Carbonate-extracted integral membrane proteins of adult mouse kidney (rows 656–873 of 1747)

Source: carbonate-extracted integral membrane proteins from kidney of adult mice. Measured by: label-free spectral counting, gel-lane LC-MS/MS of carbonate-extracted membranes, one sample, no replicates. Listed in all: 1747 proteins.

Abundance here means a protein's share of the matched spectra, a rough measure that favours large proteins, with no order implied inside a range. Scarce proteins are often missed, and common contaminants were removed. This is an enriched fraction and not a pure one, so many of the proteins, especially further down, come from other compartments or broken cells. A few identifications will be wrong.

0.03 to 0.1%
• Abcb10 ATP-binding cassette sub-family B member 10, mitochondrial
• Abhd3 Phospholipase ABHD3
• Aco1 Cytoplasmic aconitate hydratase
• Acss1 Acetyl-coenzyme A synthetase 2-like, mitochondrial
• Acta2 Actin, aortic smooth muscle
• Actr3 Actin-related protein 3
• Adck1 AarF domain-containing protein kinase 1
• Adck5 Uncharacterized aarF domain-containing protein kinase 5
• Ahcy Adenosylhomocysteinase
• Ahcyl1 S-adenosylhomocysteine hydrolase-like protein 1
• Alg2 Alpha-1,3/1,6-mannosyltransferase ALG2
• Anks4b Ankyrin repeat and SAM domain-containing protein 4B
• Anxa13 Annexin A13
• Anxa2 Annexin A2
• Aoc3 Amine oxidase [copper-containing] 3
• App Amyloid-beta precursor protein
• Arf3 ADP-ribosylation factor 3
• Arl6ip1 ADP-ribosylation factor-like protein 6-interacting protein 1
• Arl8b ADP-ribosylation factor-like protein 8B
• Armc10 Armadillo repeat-containing protein 10
• Asah2 Neutral ceramidase
• Atl2 Atlastin-2
• Atp6ap1 V-type proton ATPase subunit S1
• Atp6v1b1 V-type proton ATPase subunit B, kidney isoform
• Atp6v1c2 V-type proton ATPase subunit C 2
• Atp7a Copper-transporting ATPase 1
• Bcl2l13 Bcl-2-like protein 13
• Bphl Serine hydrolase BPHL
• Bsnd Barttin
• Ca14 Carbonic anhydrase 14
• Ca15 Carbonic anhydrase 15
• Ca2 Carbonic anhydrase 2
• Calm1 Calmodulin-1
• Card19 Caspase recruitment domain-containing protein 19
• Cct3 T-complex protein 1 subunit gamma
• Cdc42 Cell division control protein 42 homolog
• Cers2 Ceramide synthase 2
• Col6a1 Collagen alpha-1(VI) chain
• Col6a2 Collagen alpha-2(VI) chain
• Comt Catechol O-methyltransferase
• Comtd1 Catechol O-methyltransferase domain-containing protein 1
• Cox15 Heme A synthase COX15
• Cox7a2 Cytochrome c oxidase subunit 7A2, mitochondrial
• Cpm Carboxypeptidase M
• Cr1l Complement component receptor 1-like protein
• Crot Peroxisomal carnitine O-octanoyltransferase
• Cryzl2 Quinone oxidoreductase-like protein 2
• Cyb5r1 NADH-cytochrome b5 reductase 1
• Cyp11a1 Cholesterol side-chain cleavage enzyme, mitochondrial
• Dcakd Dephospho-CoA kinase domain-containing protein
• Ddrgk1 DDRGK domain-containing protein 1
• Dhrs3 Short-chain dehydrogenase/reductase 3
• Dlst Dihydrolipoyllysine-residue succinyltransferase component of 2-oxoglutarate dehydrogenase complex, mitochondrial
• Dnajb12 DnaJ homolog subfamily B member 12
• Dnajc19 Mitochondrial import inner membrane translocase subunit TIM14
• Dpm1 Dolichol-phosphate mannosyltransferase subunit 1
• Echs1 Enoyl-CoA hydratase, mitochondrial
• Eci3 Enoyl-CoA delta isomerase 3, peroxisomal
• Egf Pro-epidermal growth factor
• Ehd2 EH domain-containing protein 2
• Ehd4 EH domain-containing protein 4
• Emc8 ER membrane protein complex subunit 8
• Epb41 Protein 4.1
• Epb41l5 Band 4.1-like protein 5
• Ermp1 Endoplasmic reticulum metallopeptidase 1
• Etfb Electron transfer flavoprotein subunit beta
• Fads2 Acyl-CoA 6-desaturase
• Fah Fumarylacetoacetase
• Fam210a Protein FAM210A
• Far1 Fatty acyl-CoA reductase 1
• Farp1 FERM, ARHGEF and pleckstrin domain-containing protein 1
• Fis1 Mitochondrial fission 1 protein
• Fkbp8 Peptidyl-prolyl cis-trans isomerase FKBP8
• Fundc2 FUN14 domain-containing protein 2
• Fut8 Alpha-(1,6)-fucosyltransferase
• Fxyd2 Sodium/potassium-transporting ATPase subunit gamma
• Gatm Glycine amidinotransferase, mitochondrial
• Gdi2 Rab GDP dissociation inhibitor beta
• Ghdc GH3 domain-containing protein
• Ghitm Growth hormone-inducible transmembrane protein
• Gng12 Guanine nucleotide-binding protein G(I)/G(S)/G(O) subunit gamma-12
• Gnpat Dihydroxyacetone phosphate acyltransferase
• Gpd1 Glycerol-3-phosphate dehydrogenase [NAD(+)], cytoplasmic
• Gpi Glucose-6-phosphate isomerase
• Gprc5c G-protein coupled receptor family C group 5 member C
• Gstk1 Glutathione S-transferase kappa 1
• H2bc4 Histone H2B type 1-C/E/G
• H4c1 Histone H4
• Hacd2 Very-long-chain (3R)-3-hydroxyacyl-CoA dehydratase 2
• Hacd3 Very-long-chain (3R)-3-hydroxyacyl-CoA dehydratase 3
• Hccs Holocytochrome c-type synthase
• Hpn Serine protease hepsin
• Hsd17b10 3-hydroxyacyl-CoA dehydrogenase type-2
• Hsd17b2 Estradiol 17-beta-dehydrogenase 2
• Hsd3b2 3 beta-hydroxysteroid dehydrogenase/Delta 5-->4-isomerase type 2
• Idh3a Isocitrate dehydrogenase [NAD] subunit alpha, mitochondrial
• Idh3b Isocitrate dehydrogenase
• Idh3g Isocitrate dehydrogenase [NAD] subunit gamma 1, mitochondrial
• Inmt Indolethylamine N-methyltransferase
• Insr Insulin receptor
• Itpr2 Inositol 1,4,5-trisphosphate-gated calcium channel ITPR2
• Kcnj16 Inward rectifier potassium channel 16
• Kidins220 Kinase D-interacting substrate of 220 kDa
• Lamp1 Lysosome-associated membrane glycoprotein 1
• Lamp2 Lysosome-associated membrane glycoprotein 2
• Letmd1 LETM1 domain-containing protein 1
• Lmtk2 Serine/threonine-protein kinase LMTK2
• Lpcat3 Lysophospholipid acyltransferase 5
• Lyn Tyrosine-protein kinase Lyn
• Magt1 Dolichyl-diphosphooligosaccharide--protein glycosyltransferase subunit MAGT1
• Maob Amine oxidase [flavin-containing] B
• Mcu Calcium uniporter protein, mitochondrial
• Mdh1 Malate dehydrogenase, cytoplasmic
• Mfn2 Mitofusin-2
• Mgat2 Alpha-1,6-mannosyl-glycoprotein 2-beta-N-acetylglucosaminyltransferase
• Mgst1 Microsomal glutathione S-transferase 1
• Mmut Methylmalonyl-CoA mutase, mitochondrial
• Mpv17 Mitochondrial inner membrane protein Mpv17
• Mpv17l Mpv17-like protein
• mt-Nd2 NADH-ubiquinone oxidoreductase chain 2
• Mtdh Protein LYRIC
• Mtx2 Metaxin-2
• Myh14 Myosin-14
• Myl12b Myosin regulatory light chain 12B
• Myl6 Myosin light polypeptide 6
• Ndufa2 NADH dehydrogenase [ubiquinone] 1 alpha subcomplex subunit 2
• Ndufa3 NADH dehydrogenase [ubiquinone] 1 alpha subcomplex subunit 3
• Ndufaf1 Complex I intermediate-associated protein 30, mitochondrial
• Odr4 Protein odr-4 homolog
• Pah Phenylalanine-4-hydroxylase
• Parl Presenilin-associated rhomboid-like protein, mitochondrial
• Pcca Propionyl-CoA carboxylase alpha chain, mitochondrial
• Pdha1 Pyruvate dehydrogenase E1 component subunit alpha, somatic form, mitochondrial
• Pecam1 Platelet endothelial cell adhesion molecule
• Pex11b Peroxisomal membrane protein 11B
• Pex14 Peroxisomal membrane protein PEX14
• Pex16 Peroxisomal membrane protein PEX16
• Pi4k2a Phosphatidylinositol 4-kinase type 2-alpha
• Pisd Phosphatidylserine decarboxylase proenzyme, mitochondrial
• Pkd2 Polycystin-2
• Plscr2 Phospholipid scramblase 2
• Ppib Peptidyl-prolyl cis-trans isomerase B
• Prdx5 Peroxiredoxin-5, mitochondrial
• Prkcsh Glucosidase 2 subunit beta
• Ptpra Receptor-type tyrosine-protein phosphatase alpha
• Pxmp4 Peroxisomal membrane protein 4
• Q91V76 Ester hydrolase C11orf54 homolog
• Rab10 Ras-related protein Rab-10
• Rab1b Ras-related protein Rab-1B
• Rab5b Ras-related protein Rab-5B
• Rab8a Ras-related protein Rab-8A
• Rdh10 Retinol dehydrogenase 10
• Rdh13 Retinol dehydrogenase 13
• Rdh14 Retinol dehydrogenase 14
• Rer1 Protein RER1
• Rmnd1 Required for meiotic nuclear division protein 1 homolog
• Rpl13a Large ribosomal subunit protein uL13
• Rpl17 Large ribosomal subunit protein uL22
• Rpl18 Large ribosomal subunit protein eL18
• Rpl18a Large ribosomal subunit protein eL20
• Rps8 Small ribosomal subunit protein eS8
• Scamp1 Secretory carrier-associated membrane protein 1
• Scamp3 Secretory carrier-associated membrane protein 3
• Scarb2 Lysosome membrane protein 2
• Scp2 Sterol carrier protein 2
• Sdr39u1 Epimerase family protein SDR39U1
• Sec62 Translocation protein SEC62
• Sec63 Translocation protein SEC63 homolog
• Serpina3k Serine protease inhibitor A3K
• Sfxn3 Sideroflexin-3
• Sfxn5 Sideroflexin-5
• Slc12a2 Solute carrier family 12 member 2
• Slc15a2 Solute carrier family 15 member 2
• Slc16a2 Monocarboxylate transporter 8
• Slc19a1 Reduced folate transporter
• Slc22a13 Solute carrier family 22 member 13
• Slc22a22 Solute carrier family 22 member 22
• Slc22a4 Solute carrier family 22 member 4
• Slc25a19 Mitochondrial thiamine pyrophosphate carrier
• Slc25a35 Solute carrier family 25 member 35
• Slc30a9 Proton-coupled zinc antiporter SLC30A9, mitochondrial
• Slc34a3 Sodium-dependent phosphate transport protein 2C
• Slc44a4 Choline transporter-like protein 4
• Slc5a3 Sodium/myo-inositol cotransporter
• Slc6a13 Sodium- and chloride-dependent GABA transporter 2
• Slc6a6 Sodium- and chloride-dependent taurine transporter
• Slc7a8 Large neutral amino acids transporter small subunit 2
• Snap23 Synaptosomal-associated protein 23
• Sntb2 Beta-2-syntrophin
• Srprb Signal recognition particle receptor subunit beta
• Sucla2 Succinate--CoA ligase [ADP-forming] subunit beta, mitochondrial
• Surf1 Surfeit locus protein 1
• Synj2bp Synaptojanin-2-binding protein
• Tinag Tubulointerstitial nephritis antigen-like
• Tm9sf1 Transmembrane 9 superfamily member 1
• Tmem176b Transmembrane protein 176B
• Tmem19 Transmembrane protein 19
• Tmigd1 Transmembrane and immunoglobulin domain-containing protein 1
• Tmt1a3 Thiol methyltransferase 1A3
• Tpi1 Triosephosphate isomerase
• Ugt2b38 glucuronosyltransferase
• Uqcrh Cytochrome b-c1 complex subunit 6, mitochondrial
• Ush1c Harmonin
• Vapb Vesicle-associated membrane protein-associated protein B
• Vps45 Vacuolar protein sorting-associated protein 45
• Yes1 Tyrosine-protein kinase Yes

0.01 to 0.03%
• Acly ATP-citrate synthase
• Acta1 Actin, alpha skeletal muscle
• Aldh7a1 Alpha-aminoadipic semialdehyde dehydrogenase
• Cds2 Phosphatidate cytidylyltransferase 2
• Ergic1 Endoplasmic reticulum-Golgi intermediate compartment protein 1
• gag-pol Putative gag-pol protein
• Lclat1 Lysocardiolipin acyltransferase 1
• Mup11 Major urinary protein 11
• Pecr Peroxisomal trans-2-enoyl-CoA reductase
• Pttg1ip Pituitary tumor-transforming gene 1 protein-interacting protein
• Rab17 Ras-related protein Rab-17
• Rps3a Small ribosomal subunit protein eS1